LEO1 (RNA polymerase-associated protein LEO1) in Sus scrofa

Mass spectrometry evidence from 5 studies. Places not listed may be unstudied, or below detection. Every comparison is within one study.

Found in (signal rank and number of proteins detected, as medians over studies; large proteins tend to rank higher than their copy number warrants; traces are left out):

granulosa cells: rank 1100 of 4300 (1 study)
proximal colon: rank 2000 of 3500 (1 study)
pancreatic ductal organoids: rank 3800 of 8300 (1 study)
pancreas: rank 4100 of 6000 (1 study)
pituitary gland: rank 4400 of 6400 (1 study)